**Proteins in extracellular vesicles from mouse lung tissue isolated with different dissociation methods (rows 1–225 of 3602)**

Extracellular vesicles were released from mouse lung tissue using three approaches based on different tissue dissociation principles. The vesicles were then collected and their proteins identified by label-free mass spectrometry, with all three methods combined here. How tissue is broken apart affects which vesicle subpopulations are recovered and how much cellular debris comes along with them.

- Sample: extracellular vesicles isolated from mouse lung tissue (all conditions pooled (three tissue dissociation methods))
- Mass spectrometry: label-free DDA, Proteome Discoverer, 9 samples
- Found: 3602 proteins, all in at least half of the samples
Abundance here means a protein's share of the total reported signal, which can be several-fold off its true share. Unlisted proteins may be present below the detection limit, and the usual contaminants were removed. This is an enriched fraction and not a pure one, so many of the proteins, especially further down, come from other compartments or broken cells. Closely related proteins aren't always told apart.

- Fbn1 (Fibrillin-1) [Q61554]	5.2%, annotated in: secreted and extracellular space
- Actb (Actin, cytoplasmic 1) [P60710]	4.1%, annotated in: cytoplasm and cytoskeleton
- Msn (Moesin) [P26041]	2.6%, annotated in: cell membrane and cytoplasm
- Anxa5 (Annexin A5) [P48036]	2.3%
- Anxa6 (Annexin A6) [P14824]	1.9%, annotated in: cytoplasm and melanosome
- H2bc3 (Histone H2B type 1-B) [Q64475]	1.7%, annotated in: nucleus and chromosome
- H4c1 (Histone H4) [P62806]	1.7%, annotated in: nucleus and chromosome
- Cbr2 (Carbonyl reductase [NADPH] 2) [P08074]	1.4%, annotated in: mitochondrion
- Myh9 (Myosin-9) [Q8VDD5]	1.4%, annotated in: cytoplasm and cytoskeleton
- H3c1 (Histone H3.1) [P68433]	1.3%, annotated in: nucleus and chromosome
- Anxa2 (Annexin A2) [P07356]	1.3%, annotated in: secreted and extracellular space
- Ces1d (Carboxylesterase 1D) [Q8VCT4]	1.1%, annotated in: endoplasmic reticulum and cytoplasm
- Hist2h2aa1 (Histone H2A type 2-A) [Q6GSS7]	1.1%, annotated in: nucleus and chromosome
- Fmo2 (Dimethylaniline monooxygenase [N-oxide-forming] 2) [Q8K2I3]	1%, annotated in: microsome membrane and endoplasmic reticulum
- Ehd2 (EH domain-containing protein 2) [Q8BH64]	1%, annotated in: cell membrane and membrane
- Cyp2f2 (Cytochrome P450 2F2) [P33267]	1%, annotated in: endoplasmic reticulum and microsome membrane
- Ephx1 (Epoxide hydrolase 1) [Q9D379]	0.99%, annotated in: microsome membrane and endoplasmic reticulum
- Scgb1a1 (Uteroglobin) [Q06318]	0.95%, annotated in: secreted
- Aldh1a1 (Aldehyde dehydrogenase 1A1) [P24549]	0.93%, annotated in: cytoplasm and cytosol
- Fasn (Fatty acid synthase) [P19096]	0.92%, annotated in: cytoplasm and melanosome
- Actbl2 (Beta-actin-like protein 2) [Q8BFZ3]	0.92%, annotated in: cytoplasm and cytoskeleton
- Anxa3 (Annexin A3) [O35639]	0.83%
- Cad (Multifunctional protein CAD) [B2RQC6]	0.76%, annotated in: cytoplasm and nucleus
- Pdia3 (Protein disulfide-isomerase A3) [P27773]	0.75%, annotated in: endoplasmic reticulum and melanosome
- Col6a2 (Collagen alpha-2(VI) chain) [Q02788]	0.69%, annotated in: secreted and extracellular space
- Col6a1 (Collagen alpha-1(VI) chain) [Q04857]	0.66%, annotated in: secreted and extracellular space
- Inmt (Indolethylamine N-methyltransferase) [P40936]	0.63%, annotated in: cytoplasm
- Tln1 (Talin-1) [P26039]	0.59%, annotated in: cell projection and ruffle membrane
- Myl6 (Myosin light polypeptide 6) [Q60605]	0.58%
- P4hb (Protein disulfide-isomerase) [P09103]	0.54%, annotated in: endoplasmic reticulum and melanosome
- Hspa5 (Endoplasmic reticulum chaperone BiP) [P20029]	0.54%, annotated in: endoplasmic reticulum and melanosome
- Itgb1 (Integrin beta-1) [P09055]	0.54%, annotated in: cell membrane and cell projection
- Acta2 (Actin, aortic smooth muscle) [P62737]	0.5%, annotated in: cytoplasm and cytoskeleton
- Anxa1 (Annexin A1) [P10107]	0.49%, annotated in: nucleus and cytoplasm
- Mvp (Major vault protein) [Q9EQK5]	0.49%, annotated in: cytoplasm and nucleus
- Calr (Calreticulin) [P14211]	0.49%, annotated in: endoplasmic reticulum and cytoplasm
- Anxa4 (Annexin A4) [P97429]	0.48%, annotated in: zymogen granule membrane
- Tubb4b (Tubulin beta-4B chain) [P68372]	0.47%, annotated in: cytoplasm and cytoskeleton
- Selenbp1 (Methanethiol oxidase) [P17563]	0.44%, annotated in: nucleus and cytoplasm
- Myl9 (Myosin regulatory light polypeptide 9) [Q9CQ19]	0.43%, annotated in: cytoplasm and cytoskeleton
- Tuba1a (Tubulin alpha-1A chain) [P68369]	0.42%, annotated in: cytoplasm and cytoskeleton
- Cyb5r3 (NADH-cytochrome b5 reductase 3) [Q9DCN2]	0.41%, annotated in: endoplasmic reticulum and mitochondrion
- Hsp90b1 (Endoplasmin) [P08113]	0.4%, annotated in: endoplasmic reticulum and sarcoplasmic reticulum lumen
- Icam1 (Intercellular adhesion molecule 1) [P13597]	0.39%, annotated in: membrane
- Dpep1 (Dipeptidase 1) [P31428]	0.37%, annotated in: apical cell membrane and cell projection
- Atp2a2 (Sarcoplasmic/endoplasmic reticulum calcium ATPase 2) [O55143]	0.35%, annotated in: endoplasmic reticulum and sarcoplasmic reticulum membrane
- Ptgis (Prostacyclin synthase) [O35074]	0.35%, annotated in: endoplasmic reticulum
- Cltc (Clathrin heavy chain 1) [Q68FD5]	0.35%, annotated in: cytoplasmic vesicle membrane and membrane
- Dync1h1 (Cytoplasmic dynein 1 heavy chain 1) [Q9JHU4]	0.33%, annotated in: cytoplasm and cytoskeleton
- Myo1c (Unconventional myosin-Ic) [Q9WTI7]	0.33%, annotated in: cytoplasm and nucleus
- Cd36 (Platelet glycoprotein 4) [Q08857]	0.32%, annotated in: cell membrane and apical cell membrane
- Hsp90ab1 (Heat shock protein HSP 90-beta) [P11499]	0.31%, annotated in: cytoplasm and melanosome
- Urod (Uroporphyrinogen decarboxylase) [P70697]	0.3%, annotated in: cytoplasm and cytosol
- Cyp4b1 (Cytochrome P450 4B1) [Q64462]	0.3%, annotated in: endoplasmic reticulum and microsome membrane
- Hspa8 (Heat shock cognate 71 kDa protein) [P63017]	0.29%, annotated in: cytoplasm and melanosome
- Myh11 (Myosin-11) [O08638]	0.27%, annotated in: melanosome and cytoplasm
- Myof (Myoferlin) [Q69ZN7]	0.25%, annotated in: cell membrane and nucleus
- Cav1 (Caveolin-1) [P49817]	0.25%, annotated in: Golgi and cell membrane
- Sptan1 (Spectrin alpha chain, non-erythrocytic 1) [P16546]	0.25%, annotated in: cytoplasm and cytoskeleton
- Enpep (Glutamyl aminopeptidase) [P16406]	0.25%, annotated in: cell membrane
- Hdac3 (Histone deacetylase 3) [O88895]	0.25%, annotated in: nucleus and chromosome
- Taok1 (Serine/threonine-protein kinase TAO1) [Q5F2E8]	0.24%, annotated in: cytoplasm
- Eef1a1 (Elongation factor 1-alpha 1) [P10126]	0.23%, annotated in: cytoplasm and nucleus
- Tpp2 (Tripeptidyl-peptidase 2) [Q64514]	0.23%, annotated in: cytoplasm and nucleus
- Vcl (Vinculin) [Q64727]	0.22%, annotated in: cell membrane and cell junction
- Calm2 (Calmodulin-2) [P0DP27]	0.22%, annotated in: cytoplasm and cytoskeleton
- Anxa7 (Annexin A7) [Q07076]	0.21%
- Atp8a1 (Phospholipid-transporting ATPase IA) [P70704]	0.21%, annotated in: cytoplasmic vesicle and secretory vesicle
- S100a6 (Protein S100-A6) [P14069]	0.21%, annotated in: nucleus and cytoplasm
- Dpysl2 (Dihydropyrimidinase-related protein 2) [O08553]	0.2%, annotated in: cytoplasm and cytosol
- Cdc42 (Cell division control protein 42 homolog) [P60766]	0.2%, annotated in: cell membrane and midbody
- Ldlr (Low-density lipoprotein receptor) [P35951]	0.2%, annotated in: cell membrane and membrane
- Myh14 (Myosin-14) [Q6URW6]	0.19%
- Gnb1 (Guanine nucleotide-binding protein G(I)/G(S)/G(T) subunit beta-1) [P62874]	0.19%
- Rabgap1 (Rab GTPase-activating protein 1) [A2AWA9]	0.18%, annotated in: cytoplasm and cytosol
- Dnajc3 (DnaJ homolog subfamily C member 3) [Q91YW3]	0.18%, annotated in: endoplasmic reticulum
- Adh1 (Alcohol dehydrogenase 1) [P00329]	0.18%, annotated in: cytoplasm
- Ap2m1 (AP-2 complex subunit mu) [P84091]	0.18%, annotated in: cell membrane and membrane
- Flna (Filamin-A) [Q8BTM8]	0.18%, annotated in: cytoplasm and cell cortex
- Rap1a (Ras-related protein Rap-1A) [P62835]	0.17%, annotated in: cell membrane and cell junction
- Nucb1 (Nucleobindin-1) [Q02819]	0.17%, annotated in: Golgi and cytoplasm
- Ezr (Ezrin) [P26040]	0.17%, annotated in: apical cell membrane and cell projection
- Sptbn1 (Spectrin beta chain, non-erythrocytic 1) [Q62261]	0.17%, annotated in: cytoplasm and cytoskeleton
- Eef2 (Elongation factor 2) [P58252]	0.16%, annotated in: cytoplasm and nucleus
- Anxa11 (Annexin A11) [P97384]	0.16%, annotated in: cytoplasm and melanosome
- Ywhaq (14-3-3 protein theta) [P68254]	0.16%, annotated in: cytoplasm
- Mme (Neprilysin) [Q61391]	0.16%, annotated in: cell membrane
- Ppia (Peptidyl-prolyl cis-trans isomerase A) [P17742]	0.16%, annotated in: cytoplasm and secreted
- Canx (Calnexin) [P35564]	0.16%, annotated in: endoplasmic reticulum and mitochondrion
- Ganab (Neutral alpha-glucosidase AB) [Q8BHN3]	0.15%, annotated in: endoplasmic reticulum and Golgi
- Sptlc2 (Serine palmitoyltransferase 2) [P97363]	0.15%, annotated in: endoplasmic reticulum
- Hbb-b1 (Hemoglobin subunit beta-1) [P02088]	0.15%
- Lrp1 (Prolow-density lipoprotein receptor-related protein 1) [Q91ZX7]	0.15%, annotated in: cell membrane and membrane
- Fmo1 (Flavin-containing monooxygenase 1) [P50285]	0.15%, annotated in: endoplasmic reticulum
- Acly (ATP-citrate synthase) [Q91V92]	0.15%, annotated in: cytoplasm and cytosol
- Atp1a1 (Sodium/potassium-transporting ATPase subunit alpha-1) [Q8VDN2]	0.14%, annotated in: cell membrane and basolateral cell membrane
- Myo1d (Unconventional myosin-Id) [Q5SYD0]	0.14%, annotated in: cytoplasm and perikaryon
- Ugt1a6 (UDP-glucuronosyltransferase 1A6) [Q64435]	0.14%, annotated in: microsome and endoplasmic reticulum
- Slc44a2 (Choline transporter-like protein 2) [Q8BY89]	0.14%, annotated in: cell membrane and mitochondrion
- Mylk (Myosin light chain kinase, smooth muscle) [Q6PDN3]	0.14%, annotated in: cytoplasm and cell projection
- Lman1 (Protein ERGIC-53) [Q9D0F3]	0.14%, annotated in: endoplasmic reticulum and Golgi
- Pon3 (Serum paraoxonase/lactonase 3) [Q62087]	0.14%, annotated in: secreted and extracellular space
- Rtn4 (Reticulon-4) [Q99P72]	0.14%, annotated in: endoplasmic reticulum and cell membrane
- Prdx1 (Peroxiredoxin-1) [P35700]	0.14%, annotated in: cytoplasm
- Pon1 (Serum paraoxonase/arylesterase 1) [P52430]	0.14%, annotated in: secreted and extracellular space
- Rhoa (Transforming protein RhoA) [Q9QUI0]	0.13%, annotated in: cell membrane and cytoplasm
- Gna11 (Guanine nucleotide-binding protein subunit alpha-11) [P21278]	0.13%, annotated in: cell membrane and cytoplasm
- Myo1b (Unconventional myosin-Ib) [P46735]	0.13%
- Pkm (Pyruvate kinase PKM) [P52480]	0.13%, annotated in: cytoplasm and nucleus
- Eps15l1 (Epidermal growth factor receptor substrate 15-like 1) [Q60902]	0.13%, annotated in: cell membrane and nucleus
- Rpn2 (Dolichyl-diphosphooligosaccharide--protein glycosyltransferase subunit 2) [Q9DBG6]	0.13%, annotated in: endoplasmic reticulum
- Clca1 (Calcium-activated chloride channel regulator 1) [Q9D7Z6]	0.13%, annotated in: secreted and extracellular space
- Sftpa1 (Pulmonary surfactant-associated protein A) [P35242]	0.13%, annotated in: secreted and extracellular space
- Iqgap1 (Ras GTPase-activating-like protein IQGAP1) [Q9JKF1]	0.12%, annotated in: cell membrane and nucleus
- Apmap (Adipocyte plasma membrane-associated protein) [Q9D7N9]	0.12%, annotated in: membrane
- Ehd1 (EH domain-containing protein 1) [Q9WVK4]	0.12%, annotated in: recycling endosome membrane and early endosome membrane
- Fbn2 (Fibrillin-2) [Q61555]	0.12%, annotated in: secreted and extracellular space
- Exoc3 (Exocyst complex component 3) [Q6KAR6]	0.12%, annotated in: cytoplasm and perinuclear region
- Tf (Serotransferrin) [Q921I1]	0.12%, annotated in: secreted
- Gprc5a (Retinoic acid-induced protein 3) [Q8BHL4]	0.12%, annotated in: cell membrane
- Gng12 (Guanine nucleotide-binding protein G(I)/G(S)/G(O) subunit gamma-12) [Q9DAS9]	0.12%, annotated in: cell membrane
- Lman2 (Vesicular integral-membrane protein VIP36) [Q9DBH5]	0.12%, annotated in: Golgi
- Npnt (Nephronectin) [Q91V88]	0.12%, annotated in: secreted and extracellular space
- Aldh9a1 (4-trimethylaminobutyraldehyde dehydrogenase) [Q9JLJ2]	0.11%, annotated in: cytoplasm and cytosol
- S100a10 (Protein S100-A10) [P08207]	0.11%
- Pzp (Pregnancy zone protein) [Q61838]	0.11%, annotated in: secreted
- Itga1 (Integrin alpha-1) [Q3V3R4]	0.11%, annotated in: membrane
- Cyfip1 (Cytoplasmic FMR1-interacting protein 1) [Q7TMB8]	0.11%, annotated in: cytoplasm and perinuclear region
- Fermt2 (Fermitin family homolog 2) [Q8CIB5]	0.11%, annotated in: cytoplasm and cell cortex
- Ace (Angiotensin-converting enzyme) [P09470]	0.11%, annotated in: cell membrane and cytoplasm
- Itga8 (Integrin alpha-8) [A2ARA8]	0.11%, annotated in: membrane and cell membrane
- Ralb (Ras-related protein Ral-B) [Q9JIW9]	0.11%, annotated in: cell membrane and midbody
- Idh2 (Isocitrate dehydrogenase [NADP], mitochondrial) [P54071]	0.11%, annotated in: mitochondrion
- Ager (Advanced glycosylation end product-specific receptor) [Q62151]	0.11%, annotated in: cell membrane and cell projection
- Hsp90aa1 (Heat shock protein HSP 90-alpha) [P07901]	0.11%, annotated in: nucleus and cytoplasm
- Tmed10 (Transmembrane emp24 domain-containing protein 10) [Q9D1D4]	0.11%, annotated in: endoplasmic reticulum and Golgi
- Gsn (Gelsolin) [P13020]	0.11%, annotated in: cytoplasm and cytoskeleton
- Ppib (Peptidyl-prolyl cis-trans isomerase B) [P24369]	0.11%, annotated in: endoplasmic reticulum and melanosome
- Ddost (Dolichyl-diphosphooligosaccharide--protein glycosyltransferase 48 kDa subunit) [O54734]	0.11%, annotated in: endoplasmic reticulum
- Anpep (Aminopeptidase N) [P97449]	0.1%, annotated in: cell membrane
- Ubr4 (E3 ubiquitin-protein ligase UBR4) [A2AN08]	0.1%, annotated in: cytoplasm and cytoskeleton
- Gnai2 (Guanine nucleotide-binding protein G(i) subunit alpha-2) [P08752]	0.1%, annotated in: cytoplasm and cytoskeleton
- Acsl1 (Long-chain-fatty-acid--CoA ligase 1) [P41216]	0.1%, annotated in: mitochondrion and peroxisome
- Tpm3 (Tropomyosin alpha-3 chain) [P21107]	0.1%, annotated in: cytoplasm and cytoskeleton
- Uba52 (Ubiquitin-ribosomal protein eL40 fusion protein) [P62984]	0.1%, annotated in: cytoplasm and nucleus
- Rdx (Radixin) [P26043]	0.1%, annotated in: cell membrane and cytoplasm
- Cavin2 (Caveolae-associated protein 2) [Q63918]	0.1%, annotated in: cytoplasm and cytosol
- Mthfd1 (C-1-tetrahydrofolate synthase, cytoplasmic) [Q922D8]	0.1%, annotated in: cytoplasm
- Lamc1 (Laminin subunit gamma-1) [P02468]	0.099%, annotated in: secreted and extracellular space
- Tmed2 (Transmembrane emp24 domain-containing protein 2) [Q9R0Q3]	0.099%, annotated in: cytoplasmic vesicle membrane and cytoplasmic vesicle
- Aldh3a2 (Aldehyde dehydrogenase family 3 member A2) [P47740]	0.099%, annotated in: membrane and microsome membrane
- Ilk (Scaffold protein ILK) [O55222]	0.098%, annotated in: cell junction and focal adhesion
- Tgm2 (Protein-glutamine gamma-glutamyltransferase 2) [P21981]	0.096%, annotated in: cytoplasm and cytosol
- Rnf20 (E3 ubiquitin-protein ligase BRE1A) [Q5DTM8]	0.094%, annotated in: nucleus
- Ola1 (Obg-like ATPase 1) [Q9CZ30]	0.094%, annotated in: cytoplasm and nucleus
- Pdia4 (Protein disulfide-isomerase A4) [P08003]	0.093%, annotated in: endoplasmic reticulum and melanosome
- Rac2 (Ras-related C3 botulinum toxin substrate 2) [Q05144]	0.091%, annotated in: cytoplasm and membrane
- Naalad2 (N-acetylated-alpha-linked acidic dipeptidase 2) [Q9CZR2]	0.091%, annotated in: cell membrane
- Cyp2b10 (Cytochrome P450 2B10) [P12791]	0.091%, annotated in: endoplasmic reticulum and microsome membrane
- Pigt (GPI-anchor transamidase component PIGT) [Q8BXQ2]	0.09%, annotated in: endoplasmic reticulum
- Ckap4 (Cytoskeleton-associated protein 4) [Q8BMK4]	0.09%, annotated in: endoplasmic reticulum and cell membrane
- Itga3 (Integrin alpha-3) [Q62470]	0.09%, annotated in: cell membrane and cell projection
- Nt5e (5'-nucleotidase) [Q61503]	0.089%, annotated in: cell membrane
- Aldh3b1 (Aldehyde dehydrogenase family 3 member B1) [Q80VQ0]	0.089%, annotated in: cell membrane
- Bcap31 (B-cell receptor-associated protein 31) [Q61335]	0.089%, annotated in: endoplasmic reticulum
- Aldh6a1 (Methylmalonate-semialdehyde/malonate-semialdehyde dehydrogenase [acylating], mitochondrial) [Q9EQ20]	0.088%, annotated in: mitochondrion
- Sypl1 (Synaptophysin-like protein 1) [O09117]	0.088%, annotated in: cytoplasmic vesicle membrane and melanosome
- Ahcyl1 (S-adenosylhomocysteine hydrolase-like protein 1) [Q80SW1]	0.088%, annotated in: endoplasmic reticulum and cytoplasm
- Rpn1 (Dolichyl-diphosphooligosaccharide--protein glycosyltransferase subunit 1) [Q91YQ5]	0.087%, annotated in: endoplasmic reticulum
- Ptgs1 (Prostaglandin G/H synthase 1) [P22437]	0.086%, annotated in: microsome membrane and endoplasmic reticulum
- Niban2 (Protein Niban 2) [Q8R1F1]	0.086%, annotated in: cytoplasm and cytosol
- Rps3 (Small ribosomal subunit protein uS3) [P62908]	0.083%, annotated in: cytoplasm and nucleus
- Gpm6a (Neuronal membrane glycoprotein M6-a) [P35802]	0.083%, annotated in: cell membrane and cell projection
- Tfrc (Transferrin receptor protein 1) [Q62351]	0.083%, annotated in: cell membrane and melanosome
- Macf1 (Microtubule-actin cross-linking factor 1, isoforms 1/2/3/4) [Q9QXZ0]	0.083%, annotated in: cytoplasm and cytoskeleton
- Cct6a (T-complex protein 1 subunit zeta) [P80317]	0.082%, annotated in: cytoplasm
- Epb41l2 (Band 4.1-like protein 2) [O70318]	0.082%, annotated in: cytoplasm and cytoskeleton
- Bcam (Basal cell adhesion molecule) [Q9R069]	0.081%, annotated in: cell membrane
- Fgg (Fibrinogen gamma chain) [Q8VCM7]	0.081%, annotated in: secreted
- Rras (Ras-related protein R-Ras) [P10833]	0.081%, annotated in: cell membrane
- Gtf3c5 (General transcription factor 3C polypeptide 5) [Q8R2T8]	0.081%, annotated in: nucleus
- Gapdh (Glyceraldehyde-3-phosphate dehydrogenase) [P16858]	0.08%, annotated in: cytoplasm and cytosol
- Rack1 (Small ribosomal subunit protein RACK1) [P68040]	0.08%, annotated in: cell membrane and cytoplasm
- Glg1 (Golgi apparatus protein 1) [Q61543]	0.08%, annotated in: cell membrane and Golgi
- M6pr (Cation-dependent mannose-6-phosphate receptor) [P24668]	0.079%, annotated in: lysosome
- Tspan8 (Tetraspanin-8) [Q8R3G9]	0.078%, annotated in: cell membrane
- Cyb5a (Cytochrome b5) [P56395]	0.078%, annotated in: endoplasmic reticulum and microsome membrane
- Serpinh1 (Serpin H1) [P19324]	0.077%, annotated in: endoplasmic reticulum
- Dstn (Destrin) [Q9R0P5]	0.077%
- Parp4 (Protein mono-ADP-ribosyltransferase PARP4) [E9PYK3]	0.077%, annotated in: cytoplasm and nucleus
- Actn4 (Alpha-actinin-4) [P57780]	0.077%, annotated in: nucleus and cytoplasm
- Gna13 (Guanine nucleotide-binding protein subunit alpha-13) [P27601]	0.077%, annotated in: membrane and melanosome
- Apoa1 (Apolipoprotein A-I) [Q00623]	0.077%, annotated in: secreted
- Aldh2 (Aldehyde dehydrogenase, mitochondrial) [P47738]	0.076%, annotated in: mitochondrion
- Itgav (Integrin alpha-V) [P43406]	0.076%, annotated in: cell membrane and cell junction
- Arpc3 (Actin-related protein 2/3 complex subunit 3) [Q9JM76]	0.076%, annotated in: cytoplasm and cytoskeleton
- Tmem43 (Transmembrane protein 43) [Q9DBS1]	0.076%, annotated in: endoplasmic reticulum and nucleus
- Wdr1 (WD repeat-containing protein 1) [O88342]	0.076%, annotated in: cytoplasm and cytoskeleton
- Ywhae (14-3-3 protein epsilon) [P62259]	0.075%, annotated in: nucleus and cytoplasm
- Scarb2 (Lysosome membrane protein 2) [O35114]	0.074%, annotated in: lysosome
- Itga5 (Integrin alpha-5) [P11688]	0.074%, annotated in: cell membrane and cell junction
- Prdx6 (Peroxiredoxin-6) [O08709]	0.073%, annotated in: cytoplasm and lysosome
- Rtn3 (Reticulon-3) [Q9ES97]	0.072%, annotated in: endoplasmic reticulum and Golgi
- Cd82 (CD82 antigen) [P40237]	0.072%, annotated in: cell membrane and cytoplasmic vesicle
- Ap2b1 (AP-2 complex subunit beta) [Q9DBG3]	0.072%, annotated in: cell membrane and membrane
- Pgk1 (Phosphoglycerate kinase 1) [P09411]	0.071%, annotated in: cytoplasm and cytosol
- Plec (Plectin) [Q9QXS1]	0.07%, annotated in: cytoplasm and cytoskeleton
- Psma1 (Proteasome subunit alpha type-1) [Q9R1P4]	0.07%, annotated in: cytoplasm and nucleus
- Ppp1ca (Serine/threonine-protein phosphatase PP1-alpha catalytic subunit) [P62137]	0.07%, annotated in: cytoplasm and nucleus
- Atp5f1b (ATP synthase F(1) complex catalytic subunit beta, mitochondrial) [P56480]	0.069%, annotated in: mitochondrion
- Psma7 (Proteasome subunit alpha type-7) [Q9Z2U0]	0.069%, annotated in: cytoplasm and nucleus
- Gnas (Guanine nucleotide-binding protein G(s) subunit alpha isoforms short) [P63094]	0.069%, annotated in: cell membrane
- Arf3 (ADP-ribosylation factor 3) [P61205]	0.069%, annotated in: Golgi and cytoplasm
- Akr1b1 (Aldo-keto reductase family 1 member B1) [P45376]	0.069%, annotated in: cytoplasm
- Hectd1 (E3 ubiquitin-protein ligase HECTD1) [Q69ZR2]	0.069%
- Arf4 (ADP-ribosylation factor 4) [P61750]	0.068%, annotated in: Golgi and membrane
- Lamb2 (Laminin subunit beta-2) [Q61292]	0.068%, annotated in: secreted and extracellular space
- Ehd4 (EH domain-containing protein 4) [Q9EQP2]	0.067%, annotated in: early endosome membrane and recycling endosome membrane
- Tmed9 (Transmembrane emp24 domain-containing protein 9) [Q99KF1]	0.067%, annotated in: endoplasmic reticulum and Golgi
- Rab11b (Ras-related protein Rab-11B) [P46638]	0.067%, annotated in: recycling endosome membrane and cytoplasmic vesicle
- Actr3 (Actin-related protein 3) [Q99JY9]	0.067%, annotated in: cytoplasm and cytoskeleton
- Prkcsh (Glucosidase 2 subunit beta) [O08795]	0.067%, annotated in: endoplasmic reticulum
- Clic5 (Chloride intracellular channel protein 5) [Q8BXK9]	0.067%, annotated in: Golgi and cytoplasm
- Uggt1 (UDP-glucose:glycoprotein glucosyltransferase 1) [Q6P5E4]	0.067%, annotated in: endoplasmic reticulum
- Gstm2 (Glutathione S-transferase Mu 2) [P15626]	0.066%, annotated in: cytoplasm

Annexins, moesin and fibrillin-1 dominate alongside lung-enriched enzymes such as carbonyl reductase 2, aldehyde dehydrogenase 1A1, indolethylamine N-methyltransferase and the club-cell marker uteroglobin. Abundant histones, cytoskeletal proteins and ER chaperones indicate that material from damaged cells is co-isolated during dissociation.